**PA3782 (Probable transcriptional regulator), Pseudomonas aeruginosa**

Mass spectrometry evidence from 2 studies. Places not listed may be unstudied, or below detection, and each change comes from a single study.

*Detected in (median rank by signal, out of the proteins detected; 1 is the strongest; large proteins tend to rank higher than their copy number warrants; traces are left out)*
cultured cells [rank 2600 of 4100 (1 study)]

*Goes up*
oxaborole-resistant mutant 7 vs wild type — Pseudomonas aeruginosa cultured in LB medium to early stationary phase — quantified only in Mutant 7 (n=4)
oxaborole-resistant mutant 10 vs wild type — Pseudomonas aeruginosa cultured in LB medium to early stationary phase — quantified only in Mutant 10 (n=4)
oxaborole-resistant mutant 11 vs wild type — Pseudomonas aeruginosa cultured in LB medium to early stationary phase — quantified only in Mutant 11 (n=4)